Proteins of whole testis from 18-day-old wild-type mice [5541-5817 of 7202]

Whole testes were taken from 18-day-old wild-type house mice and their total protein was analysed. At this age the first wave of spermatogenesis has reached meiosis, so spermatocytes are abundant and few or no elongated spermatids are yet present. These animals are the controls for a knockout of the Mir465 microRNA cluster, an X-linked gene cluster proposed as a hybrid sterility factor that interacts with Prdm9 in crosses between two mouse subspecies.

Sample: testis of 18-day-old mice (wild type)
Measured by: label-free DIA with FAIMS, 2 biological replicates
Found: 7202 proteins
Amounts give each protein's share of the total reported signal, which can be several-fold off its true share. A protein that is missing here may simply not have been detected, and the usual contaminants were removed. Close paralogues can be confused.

Symbol	Protein id	Description	Share (ppm)	Seen in
Fchsd2	Q3USJ8	F-BAR and double SH3 domains protein 2	8.8	2/2
Castor2	Q8CAB8	Cytosolic arginine sensor for mTORC1 subunit 2	8.8	2/2
Map4k2	Q61161	Mitogen-activated protein kinase kinase kinase kinase 2	8.8	2/2
Bin2	D3Z6Q9	Bridging integrator 2	8.8	2/2
Dck	P43346	Deoxycytidine kinase	8.8	2/2
Dsn1	Q9CYC5	Kinetochore-associated protein DSN1 homolog	8.8	2/2
Tcn2	O88968	Transcobalamin-2	8.8	2/2
Slc25a40	Q8BGP6	Mitochondrial glutathione transporter SLC25A40	8.8	2/2
Kcmf1	Q80UY2	E3 ubiquitin-protein ligase KCMF1	8.8	2/2
Tango2	P54797	Transport and Golgi organization 2 homolog	8.8	2/2
Papss2	O88428	Bifunctional 3'-phosphoadenosine 5'-phosphosulfate synthase 2	8.8	2/2
Kdm1b	Q8CIG3	Lysine-specific histone demethylase 1B	8.8	2/2
Hacl1	Q9QXE0	2-hydroxyacyl-CoA lyase 1	8.7	2/2
Mettl2	Q8BMK1	tRNA N(3)-cytidine methyltransferase METTL2	8.7	2/2
Specc1l	Q2KN98	Cytospin-A	8.7	2/2
Plekha5	E9Q6H8	Pleckstrin homology domain containing, family A member 5	8.7	2/2
Eef2k	O08796	Eukaryotic elongation factor 2 kinase	8.7	2/2
Ift56	Q8BS45	Intraflagellar transport protein 56	8.7	2/2
Hs2st1	Q8R3H7	Heparan sulfate 2-O-sulfotransferase 1	8.7	2/2
Ncoa6	Q9JL19	Nuclear receptor coactivator 6	8.7	2/2
C8a	Q8K182	Complement component C8 alpha chain	8.7	2/2
Scyl3	Q9DBQ7	Protein-associating with the carboxyl-terminal domain of ezrin	8.7	2/2
Jakmip1	Q8BVL9	Janus kinase and microtubule-interacting protein 1	8.7	2/2
Mpc1	P63030	Mitochondrial pyruvate carrier 1	8.7	2/2
Frs2	Q8C180	Fibroblast growth factor receptor substrate 2	8.7	2/2
Ftsj1	Q8CBC7	tRNA (cytidine(32)/guanosine(34)-2'-O)-methyltransferase	8.7	2/2
Neurl4	Q5NCX5	Neuralized-like protein 4	8.6	2/2
Slc9a1	Q61165	Sodium/hydrogen exchanger 1	8.6	2/2
Nphp1	Q9QY53	Nephrocystin-1	8.6	2/2
Yeats4	Q9CR11	YEATS domain-containing protein 4	8.6	2/2
Dpyd	Q8CHR6	Dihydropyrimidine dehydrogenase [NADP(+)]	8.6	2/2
P10404	P10404	MLV-related proviral Env polyprotein	8.6	2/2
Tefm	Q5SSK3	Transcription elongation factor, mitochondrial	8.6	2/2
Tmem120a	Q8C1E7	Transmembrane protein 120A	8.6	2/2
Zc3h4	Q6ZPZ3	Zinc finger CCCH domain-containing protein 4	8.6	2/2
Med8	Q9D7W5	Mediator of RNA polymerase II transcription subunit 8	8.6	2/2
Gfod2	Q9CYH5	Glucose-fructose oxidoreductase domain-containing protein 2	8.5	2/2
Endog	O08600	Endonuclease G, mitochondrial	8.5	2/2
Ajuba	Q91XC0	LIM domain-containing protein ajuba	8.5	2/2
Q8BGC1	Q8BGC1	UPF0489 protein C5orf22 homolog	8.5	2/2
Pcsk1n	Q9QXV0	ProSAAS	8.5	2/2
C1qtnf6	Q6IR41	Complement C1q tumor necrosis factor-related protein 6	8.5	2/2
Crbn	Q8C7D2	Protein cereblon	8.5	2/2
Larp4b	Q6A0A2	La-related protein 4B	8.5	2/2
Atp5f1e	P56382	ATP synthase F(1) complex subunit epsilon, mitochondrial	8.5	2/2
Med28	Q920D3	Mediator of RNA polymerase II transcription subunit 28	8.5	2/2
Gripap1	Q8VD04	GRIP1-associated protein 1	8.5	2/2
Custos	Q3UY34	Protein CUSTOS	8.5	2/2
Cep97	Q9CZ62	Centrosomal protein of 97 kDa	8.5	2/2
Vps72	Q62481	Vacuolar protein sorting-associated protein 72 homolog	8.5	2/2
Trim7	Q923T7	E3 ubiquitin-protein ligase TRIM7	8.5	2/2
Cyct	P00015	Cytochrome c, testis-specific	8.5	2/2
Cst9	Q9Z0H6	Cystatin-9	8.5	2/2
Glrx2	Q923X4	Glutaredoxin-2, mitochondrial	8.4	2/2
Rps6ka4	Q9Z2B9	Ribosomal protein S6 kinase alpha-4	8.4	2/2
Plin2	P43883	Perilipin-2	8.4	2/2
Mpg	Q04841	DNA-3-methyladenine glycosylase	8.4	2/2
Scaf11	E9PZM7	SR-related CTD-associated factor 11	8.4	2/2
Dda1	Q9D9Z5	DET1- and DDB1-associated protein 1	8.4	2/2
Tmf1	B9EKI3	TATA element modulatory factor	8.4	2/2
Rhox5	P52651	Homeobox protein Rhox5	8.4	2/2
Csgalnact2	Q8C1F4	Chondroitin sulfate N-acetylgalactosaminyltransferase 2	8.4	2/2
Ube2g1	P62254	Ubiquitin-conjugating enzyme E2 G1	8.4	2/2
Taf8	Q9EQH4	Transcription initiation factor TFIID subunit 8	8.4	2/2
Gfer	P56213	FAD-linked sulfhydryl oxidase ALR	8.4	2/2
Srd5a1	Q68FF9	3-oxo-5-alpha-steroid 4-dehydrogenase 1	8.4	2/2
Lysmd1	Q9D0E3	LysM and putative peptidoglycan-binding domain-containing protein 1	8.4	2/2
Gnao1	P18872	Guanine nucleotide-binding protein G(o) subunit alpha	8.3	2/2
Dipk2a	Q3USZ8	Divergent protein kinase domain 2A	8.3	2/2
Agpat5	Q9D1E8	1-acyl-sn-glycerol-3-phosphate acyltransferase epsilon	8.3	2/2
Gnptg	Q6S5C2	N-acetylglucosamine-1-phosphotransferase subunit gamma	8.3	2/2
Gskip	Q8BGR8	GSK3B-interacting protein	8.3	2/2
Kat8	Q9D1P2	Histone acetyltransferase KAT8	8.3	2/2
Rab24	P35290	Ras-related protein Rab-24	8.3	2/2
Med9	Q8VCS6	Mediator of RNA polymerase II transcription subunit 9	8.3	2/2
Wdr6	Q99ME2	tRNA (34-2'-O)-methyltransferase regulator WDR6	8.3	2/2
Rbck1	Q9WUB0	RanBP-type and C3HC4-type zinc finger-containing protein 1	8.3	2/2
Porcn	Q9JJJ7	Protein-serine O-palmitoleoyltransferase porcupine	8.3	2/2
Pkd2	O35245	Polycystin-2	8.3	2/2
B3glct	Q8BHT6	Beta-1,3-glucosyltransferase	8.3	2/2
Tmem129	Q8K304	E3 ubiquitin-protein ligase TM129	8.3	2/2
Ncaph2	Q8BSP2	Condensin-2 complex subunit H2	8.2	2/2
Limk1	P53668	LIM domain kinase 1	8.2	2/2
Hdac5	Q9Z2V6	Histone deacetylase 5	8.2	2/2
Oscp1	Q8BHW2	Protein OSCP1	8.2	2/2
Apob	E9Q414	Apolipoprotein B-100	8.2	2/2
Usf1	Q61069	Upstream stimulatory factor 1	8.2	2/2
Brpf1	B2RRD7	Peregrin	8.2	2/2
Taf4	E9QAP7	TATA-box binding protein associated factor 4	8.2	2/2
Tmem245	B1AZA5	Transmembrane protein 245	8.2	2/2
Epb41	P48193	Protein 4.1	8.2	2/2
Agtrap	Q9WVK0	Type-1 angiotensin II receptor-associated protein	8.2	2/2
Rpgr	Q9R0X5	X-linked retinitis pigmentosa GTPase regulator	8.2	2/2
Birc2	Q62210	Baculoviral IAP repeat-containing protein 2	8.2	2/2
Myd88	P22366	Myeloid differentiation primary response protein MyD88	8.2	2/2
Mpzl1	Q3TEW6	Myelin protein zero-like protein 1	8.2	2/2
Lipe	P54310	Hormone-sensitive lipase	8.2	2/2
Ap5m1	Q8BJ63	AP-5 complex subunit mu-1	8.1	2/2
Ccm2	Q8K2Y9	Cerebral cavernous malformations protein 2 homolog	8.1	2/2
Ncor1	Q60974	Nuclear receptor corepressor 1	8.1	2/2
Zgpat	Q8VDM1	Zinc finger CCCH-type with G patch domain-containing protein	8.1	2/2
Lifr	P42703	Leukemia inhibitory factor receptor	8.1	2/2
Akap7	Q7TN79	A-kinase anchor protein 7 isoform gamma	8.1	2/2
Tspyl2	Q7TQI8	Testis-specific Y-encoded-like protein 2	8.1	2/2
Pitpnm1	O35954	Membrane-associated phosphatidylinositol transfer protein 1	8.1	2/2
Khdrbs3	Q9R226	KH domain-containing, RNA-binding, signal transduction-associated protein 3	8.1	2/2
Rigi	Q6Q899	Antiviral innate immune response receptor RIG-I	8.1	2/2
Gde1	Q9JL56	Glycerophosphodiester phosphodiesterase 1	8.1	2/2
Arhgap39	P59281	Rho GTPase-activating protein 39	8.1	2/2
Abi2	P62484	Abl interactor 2	8.1	2/2
Map4k3	Q99JP0	Mitogen-activated protein kinase kinase kinase kinase 3	8.1	2/2
Commd8	Q9CZG3	COMM domain-containing protein 8	8.1	2/2
Mpp1	P70290	55 kDa erythrocyte membrane protein	8.1	2/2
Crtc3	Q91X84	CREB-regulated transcription coactivator 3	8.1	2/2
Lrrfip1	Q3UZ39	Leucine-rich repeat flightless-interacting protein 1	8.1	2/2
Ap5b1	Q3TAP4	AP-5 complex subunit beta-1	8.1	2/2
Mcl1	P97287	Induced myeloid leukemia cell differentiation protein Mcl-1 homolog	8.1	2/2
Cdc42ep4	Q9JM96	Cdc42 effector protein 4	8.1	2/2
Ckm	P07310	Creatine kinase M-type	8.1	2/2
Nup35	Q8R4R6	Nucleoporin NUP35	8.1	2/2
Surf1	P09925	Surfeit locus protein 1	8.1	2/2
Lgalsl	Q8VED9	Galectin-related protein	8.1	2/2
Nr2c2	P49117	Nuclear receptor subfamily 2 group C member 2	8.1	2/2
Sh2d4a	Q9D7V1	SH2 domain-containing protein 4A	8.1	2/2
Ca3	P16015	Carbonic anhydrase 3	8.1	2/2
Nod1	Q8BHB0	Nucleotide-binding oligomerization domain-containing protein 1	8	2/2
Cep131	Q62036	Centrosomal protein of 131 kDa	8	2/2
Tecpr1	Q80VP0	Tectonin beta-propeller repeat-containing protein 1	8	2/2
Ergic3	Q9CQE7	Endoplasmic reticulum-Golgi intermediate compartment protein 3	8	2/2
Bcl10	Q9Z0H7	B-cell lymphoma/leukemia 10	8	1/2
Fmnl2	A2APV2	Formin-like protein 2	8	2/2
Wwox	Q91WL8	WW domain-containing oxidoreductase	8	2/2
Usp16	Q99LG0	Ubiquitin carboxyl-terminal hydrolase 16	8	2/2
Xrcc4	Q924T3	DNA repair protein XRCC4	8	2/2
Nfkb1	P25799	Nuclear factor NF-kappa-B p105 subunit	8	2/2
Mms22l	B1AUR6	Protein MMS22-like	8	2/2
Mageb11	G3UW88	MAGE family member B11	8	2/2
Rnf135	Q9CWS1	E3 ubiquitin-protein ligase RNF135	8	2/2
Ccnt1	Q9QWV9	Cyclin-T1	8	2/2
Lpcat2	Q8BYI6	Lysophosphatidylcholine acyltransferase 2	8	2/2
Mbl2	P41317	Mannose-binding protein C	8	2/2
Pop7	Q9DCH2	Ribonuclease P protein subunit p20	8	2/2
Pex10	B1AUE5	Peroxisome biogenesis factor 10	8	2/2
Rad54l2	Q99NG0	Helicase ARIP4	7.9	2/2
Csad	Q9DBE0	Cysteine sulfinic acid decarboxylase	7.9	2/2
Lyst	P97412	Lysosomal-trafficking regulator	7.9	2/2
Uhrf1bp1	B2KF50	UHRF1 (ICBP90) binding protein 1	7.9	2/2
Klhdc4	Q921I2	Kelch domain-containing protein 4	7.9	2/2
Rac3	P60764	Ras-related C3 botulinum toxin substrate 3	7.9	2/2
Igf2bp2	Q5SF07	Insulin-like growth factor 2 mRNA-binding protein 2	7.9	2/2
Dnmt3b	O88509	DNA (cytosine-5)-methyltransferase 3B	7.9	2/2
Pfkp	Q9WUA3	ATP-dependent 6-phosphofructokinase, platelet type	7.9	2/2
Bub1b	Q9Z1S0	Mitotic checkpoint serine/threonine-protein kinase BUB1 beta	7.9	2/2
Ndufaf5	A2APY7	Arginine-hydroxylase NDUFAF5, mitochondrial	7.9	2/2
Gla	P51569	Alpha-galactosidase A	7.9	2/2
Ankrd44	B2RXR6	Serine/threonine-protein phosphatase 6 regulatory ankyrin repeat subunit B	7.9	2/2
Smim8	Q9CQQ0	Small integral membrane protein 8	7.9	2/2
Rab3il1	Q8VDV3	Guanine nucleotide exchange factor for Rab-3A	7.9	2/2
Tinagl1	Q99JR5	Tubulointerstitial nephritis antigen-like	7.9	2/2
Slc27a2	O35488	Long-chain fatty acid transport protein 2	7.9	2/2
rp9	P97762	Retinitis pigmentosa 9 protein homolog	7.9	2/2
Emsy	Q8BMB0	BRCA2-interacting transcriptional repressor EMSY	7.9	2/2
Nubp1	Q9R060	Cytosolic Fe-S cluster assembly factor NUBP1	7.9	2/2
Gpatch8	A2A6A1	G patch domain-containing protein 8	7.9	2/2
Ston2	Q8BZ60	Stonin-2	7.9	1/2
Kmt2c	Q8BRH4	Histone-lysine N-methyltransferase 2C	7.9	2/2
Psmd10	Q9Z2X2	26S proteasome non-ATPase regulatory subunit 10	7.8	2/2
Tiam1	Q60610	Rho guanine nucleotide exchange factor TIAM1	7.8	2/2
Ptcd2	Q8R3K3	Pentatricopeptide repeat-containing protein 2, mitochondrial	7.8	2/2
Ift88	Q61371	Intraflagellar transport protein 88 homolog	7.8	2/2
Mkln1	O89050	Muskelin	7.8	2/2
Tatdn3	Q3U1C6	Putative deoxyribonuclease TATDN3	7.8	2/2
Lrch2	Q3UMG5	Leucine-rich repeat and calponin homology domain-containing protein 2	7.8	2/2
Ppm1f	Q8CGA0	Protein phosphatase 1F	7.8	2/2
Igkv6-15	A0A140T8M5	Immunoglobulin kappa variable 6-15	7.8	2/2
Ormdl2	Q9CQZ0	ORM1-like protein 2	7.8	2/2
Oard1	Q8R5F3	ADP-ribose glycohydrolase OARD1	7.8	2/2
Parp2	O88554	Poly [ADP-ribose] polymerase 2	7.8	2/2
Snx8	Q8CFD4	Sorting nexin-8	7.8	2/2
Mid1ip1	Q9CQ20	Mid1-interacting protein 1	7.8	2/2
Ttc13	A0A1L1SSC7	Tetratricopeptide repeat domain 13	7.8	2/2
Gtf2h3	Q8VD76	General transcription factor IIH subunit 3	7.8	2/2
Dbn1	Q9QXS6	Drebrin	7.8	2/2
Fsaf1	Q8CIL4	40S small subunit processome assembly factor 1	7.8	2/2
Atp11b	Q6DFW5	Phospholipid-transporting ATPase IF	7.8	2/2
Wdr44	Q6NVE8	WD repeat-containing protein 44	7.8	2/2
Taf9	Q8VI33	Transcription initiation factor TFIID subunit 9	7.7	2/2
Trim44	Q9QXA7	Tripartite motif-containing protein 44	7.7	2/2
Fnip1	Q68FD7	Folliculin-interacting protein 1	7.7	2/2
Arpin	Q9D0A3	Arpin	7.7	2/2
Klhl25	Q8R2P1	Kelch-like protein 25	7.7	2/2
Mfn2	Q80U63	Mitofusin-2	7.7	2/2
Ptpn6	P29351	Tyrosine-protein phosphatase non-receptor type 6	7.7	2/2
Selenoo	Q9DBC0	Protein adenylyltransferase SelO, mitochondrial	7.7	2/2
Islr	Q6GU68	Immunoglobulin superfamily containing leucine-rich repeat protein	7.7	2/2
Ripk2	P58801	Receptor-interacting serine/threonine-protein kinase 2	7.7	2/2
Arhgef3	Q91X46	Rho guanine nucleotide exchange factor 3	7.7	2/2
Brdt	Q91Y44	Bromodomain testis-specific protein	7.7	2/2
Osbpl7	A2A716	Oxysterol-binding protein	7.7	2/2
Spint1	Q9R097	Kunitz-type protease inhibitor 1	7.7	2/2
Fam221a	Q8C790	Protein FAM221A	7.7	2/2
Smg7	Q5RJH6	Nonsense-mediated mRNA decay factor SMG7	7.7	2/2
Tmem67	Q8BR76	Meckelin	7.7	2/2
Phf10	Q9D8M7	PHD finger protein 10	7.7	2/2
Col3a1	P08121	Collagen alpha-1(III) chain	7.6	2/2
L3hypdh	Q9CXA2	Trans-L-3-hydroxyproline dehydratase	7.6	2/2
Yy1	Q00899	Transcriptional repressor protein YY1	7.6	2/2
Eri1	Q7TMF2	3'-5' exoribonuclease 1	7.6	2/2
Gfpt2	Q9Z2Z9	Glutamine--fructose-6-phosphate aminotransferase [isomerizing] 2	7.6	2/2
Znf654	Q9DAU9	Zinc finger protein 654	7.6	2/2
Simc1	E9Q6E9	SUMO-interacting motif-containing protein 1	7.6	2/2
Ggact	Q923B0	Gamma-glutamylaminecyclotransferase	7.6	2/2
Crtc2	Q3U182	CREB-regulated transcription coactivator 2	7.6	2/2
Stat6	P52633	Signal transducer and transcription activator 6	7.6	2/2
Jarid2	Q62315	Protein Jumonji	7.6	2/2
Thap11	Q9JJD0	THAP domain-containing protein 11	7.6	2/2
Myom1	Q62234	Myomesin-1	7.6	2/2
Oip5	A2AQ14	Protein Mis18-beta	7.6	2/2
Atf6b	O35451	Cyclic AMP-dependent transcription factor ATF-6 beta	7.6	2/2
Itpka	Q8R071	Inositol-trisphosphate 3-kinase A	7.6	2/2
Tgfbr1	Q64729	TGF-beta receptor type-1	7.6	2/2
Slu7	Q8BHJ9	Pre-mRNA-splicing factor SLU7	7.6	2/2
Rit1	P70426	GTP-binding protein Rit1	7.6	2/2
Znf106	O88466	Zinc finger protein 106	7.6	2/2
Mrps6	P58064	Small ribosomal subunit protein bS6m	7.5	2/2
Slc38a9	Q8BGD6	Neutral amino acid transporter 9	7.5	2/2
Q99KU6	Q99KU6	Bombesin receptor-activated protein C6orf89 homolog	7.5	2/2
Strip2	Q8C9H6	Striatin-interacting proteins 2	7.5	2/2
Cntrl	A2AL36	Centriolin	7.5	2/2
Stk36	Q69ZM6	Serine/threonine-protein kinase 36	7.5	2/2
Rp2	Q9EPK2	Protein XRP2	7.5	2/2
Ptgfrn	Q9WV91	Prostaglandin F2 receptor negative regulator	7.5	2/2
Nemp1	Q6ZQE4	Nuclear envelope integral membrane protein 1	7.5	2/2
Fhip1b	Q3U2I3	FHF complex subunit HOOK-interacting protein 1B	7.5	2/2
Rabepk	Q8VCH5	Rab9 effector protein with kelch motifs	7.5	2/2
Ldah	Q8BVA5	Lipid droplet-associated hydrolase	7.5	2/2
Lims2	Q91XD2	LIM and senescent cell antigen-like-containing domain protein 2	7.5	2/2
Prrc2b	Q7TPM1	Protein PRRC2B	7.5	2/2
Noa1	Q9JJG9	Nitric oxide-associated protein 1	7.5	2/2
Cfap410	Q8C6G1	Cilia- and flagella-associated protein 410	7.5	2/2
Mtmr7	Q9Z2C9	Phosphatidylinositol-3-phosphate phosphatase MTMR7	7.5	2/2
Nme4	Q9WV84	Nucleoside diphosphate kinase, mitochondrial	7.5	2/2
Zkscan3	Q91VW9	Zinc finger protein with KRAB and SCAN domains 3	7.5	2/2
Mief2	Q5NCS9	Mitochondrial dynamics protein MID49	7.5	2/2
Ighmbp2	P40694	DNA-binding protein SMUBP-2	7.4	2/2
Dip2c	E9PWR4	Disco interacting protein 2 homolog C	7.4	2/2
Phip	Q8VDD9	PH-interacting protein	7.4	2/2
Aspn	Q99MQ4	Asporin	7.4	2/2
Xpc	P51612	DNA repair protein complementing XP-C cells homolog	7.4	2/2
Mgat4b	Q812F8	Alpha-1,3-mannosyl-glycoprotein 4-beta-N-acetylglucosaminyltransferase B	7.4	2/2
Nek4	Q9Z1J2	Serine/threonine-protein kinase Nek4	7.4	2/2
Fndc3b	Q6NWW9	Fibronectin type III domain-containing protein 3B	7.4	2/2
Myl4	P09541	Myosin light chain 4	7.4	2/2
Patl1	Q3TC46	Protein PAT1 homolog 1	7.4	2/2
Znf185	Q62394	Zinc finger protein 185	7.4	2/2
Cep78	Q6IRU7	Centrosomal protein of 78 kDa	7.4	2/2
Zmat2	Q9CPW7	Zinc finger matrin-type protein 2	7.4	2/2
Pfkfb4	Q6DTY7	6-phosphofructo-2-kinase/fructose-2,6-bisphosphatase 4	7.4	2/2
Mageb18	Q8BQR7	Melanoma-associated antigen B18	7.4	2/2
Ercc4	Q9QZD4	DNA repair endonuclease XPF	7.4	2/2
Ipo13	Q8K0C1	Importin-13	7.4	2/2
Slc47a2	Q3V050	Multidrug and toxin extrusion protein 2	7.4	2/2
Otud5	Q3U2S4	OTU domain-containing protein 5	7.4	2/2
Adcy5	P84309	Adenylate cyclase type 5	7.4	2/2
Mkrn2	Q9ERV1	E3 ubiquitin-protein ligase makorin-2	7.3	2/2
Cenpu	Q8C4M7	Centromere protein U	7.3	2/2
Fhip2b	Q80YR2	FHF complex subunit HOOK-interacting protein 2B	7.3	2/2
Foxk1	P42128	Forkhead box protein K1	7.3	2/2
Arhgap26	Q6ZQ82	Rho GTPase-activating protein 26	7.3	2/2
Ogg1	O08760	N-glycosylase/DNA lyase	7.3	2/2
Tex2	Q6ZPJ0	Testis-expressed protein 2	7.3	2/2
C8g	Q8VCG4	Complement component C8 gamma chain	7.3	2/2
Nuf2	Q99P69	Kinetochore protein Nuf2	7.3	2/2
Hao2	Q9NYQ2	2-Hydroxyacid oxidase 2	7.3	2/2
Pptc7	Q6NVE9	Protein phosphatase PTC7 homolog	7.3	2/2
Q9CYI0	Q9CYI0	Protein Njmu-R1	7.3	2/2
Hdac10	Q6P3E7	Polyamine deacetylase HDAC10	7.3	2/2